## npdA (NAD-dependent protein deacetylase) in Clostridioides difficile

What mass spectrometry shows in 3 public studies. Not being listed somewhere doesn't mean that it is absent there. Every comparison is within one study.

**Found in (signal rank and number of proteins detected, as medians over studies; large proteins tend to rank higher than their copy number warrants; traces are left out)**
spores; no. 300 of 1100 (1 study)
cultured cells; no. 450 of 1700 (2 studies, 430 to 480)
cultured cells (Clostridioides difficile with Agathobacter rectalis); no. 610 of 1700 (1 study)

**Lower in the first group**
co-culture with Agathobacter rectalis vs mono-culture [Clostridioides difficile 630 grown anaerobically in mGAM medium]: 1.7× (n=4)